== Short-chain dehydrogenase/reductase SDR family protein (RHTO_07171), Rhodotorula toruloides ==

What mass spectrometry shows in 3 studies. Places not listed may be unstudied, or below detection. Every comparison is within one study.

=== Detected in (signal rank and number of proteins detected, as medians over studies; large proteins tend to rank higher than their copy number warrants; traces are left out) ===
• cultured cells  no. 460 of 2800 (3 studies, 440 to 1700)

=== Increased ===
• 168 h late stationary phase vs 48 h exponential phase [Rhodotorula toruloides cells grown on xylose in batch bioreactors]: 1.7× (n=3)

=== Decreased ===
• xylose vs glucose as sole carbon source [Rhodotorula toruloides CBS 14 cells grown in batch bioreactor cultures under nitrogen limitation]: 1.7× (n=3)
• xylose vs glucose as carbon source, exponential phase [Rhodotorula toruloides CCT 7815 cells grown in batch bioreactors in chemically defined mineral medium]: 31× (n=2)